# Polar metabolites in the medium of Babesia divergens-infected human erythrocyte cultures (targeted LC-MS, negative mode)

Babesia divergens is an apicomplexan parasite of red blood cells. It was grown in human erythrocytes in RPMI 1640 medium with 10% human serum until about 40% of cells were infected. The culture supernatant was cleared by centrifugation and extracted, and nucleotides, vitamins, sugars and organic acids were measured by targeted LC-MS/MS.

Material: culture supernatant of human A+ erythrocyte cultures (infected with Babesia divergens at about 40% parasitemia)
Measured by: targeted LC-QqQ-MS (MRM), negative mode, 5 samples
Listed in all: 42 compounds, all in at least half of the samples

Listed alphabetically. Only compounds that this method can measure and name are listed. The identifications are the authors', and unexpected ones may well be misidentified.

| molecule | found in |
| --- | --- |
| 2'-Deoxyadenosine 5'-monophosphate | 5/5 |
| 2'-Deoxycytidine 5'-diphosphate | 5/5 |
| 2'-Deoxycytidine 5'-monophosphate | 5/5 |
| 2'-Deoxyuridine | 5/5 |
| 3-Methylglutaric acid | 5/5 |
| 4-Hydroxyphenylpyruvic acid | 5/5 |
| 4-Pyridoxic acid | 5/5 |
| 5'-Methylthioadenosine | 5/5 |
| Cyclic AMP | 5/5 |
| Cytidine | 5/5 |
| Deoxycytidine | 5/5 |
| Glutathione disulfide | 5/5 |
| Guanine | 5/5 |
| Homocitric acid | 5/5 |
| Hydroxyglutaric acid or Citramalic acid | 5/5 |
| IMP | 5/5 |
| Indole-3-acetic acid | 5/5 |
| Indoline carboxylic acid | 5/5 |
| Kynurenine | 5/5 |
| Malonic acid | 5/5 |
| myo-Inositol | 5/5 |
| N-Acetylneuraminic acid | 5/5 |
| Nicotinic acid | 5/5 |
| Nicotinic acid mononucleotide | 3/5 |
| o-Hydroxyhippuric acid | 5/5 |
| Orotic acid | 5/5 |
| Pantothenic acid | 5/5 |
| Pentose | 3/5 |
| Phenylpyruvic acid | 5/5 |
| Pyridoxal 5'-phosphate | 5/5 |
| Riboflavin | 5/5 |
| S-Adenosylhomocysteine | 4/5 |
| Sphinganine | 4/5 |
| Taurine | 5/5 |
| Taurocholic acid | 5/5 |
| Thymidine | 5/5 |
| Thymine | 5/5 |
| UDP-hexose | 5/5 |
| UMP | 5/5 |
| Uridine | 5/5 |
| Xanthine | 5/5 |
| Xanthosine | 5/5 |

Parasites leave their host cells by lysing them, so the medium can receive intracellular metabolites as well as secreted ones. Serum-derived metabolites such as taurocholic acid are also present.